Dmel\CG6870, GEO08203p1, Drosophila melanogaster [Q9VJC0]

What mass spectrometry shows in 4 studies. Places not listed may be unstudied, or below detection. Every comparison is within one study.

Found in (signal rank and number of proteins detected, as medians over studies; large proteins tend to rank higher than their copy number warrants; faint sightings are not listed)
* head: no. 3000 of 5800 (2 studies, 2700 to 3300)
* prepupa: no. 3600 of 6900 (1 study)

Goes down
* POLγ exonuclease-deficient mtDNA mutator vs tamas wild-type control — fat body of third instar Drosophila melanogaster larvae — 3.5x (n=4)
* Lsp2 knockdown vs control — Drosophila melanogaster prepupae — 2.2x (n=6)